DG 22:1_18:2

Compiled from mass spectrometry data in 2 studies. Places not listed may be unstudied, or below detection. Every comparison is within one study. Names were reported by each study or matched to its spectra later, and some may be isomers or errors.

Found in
* adrenal gland (Mus musculus) [1 study]
* brown adipose tissue (Mus musculus) [1 study]
* kidney (Mus musculus) [1 study]
* small intestine (Mus musculus) [1 study]
* white adipose tissue (Mus musculus) [1 study]
* liver (Mus musculus) [1 study]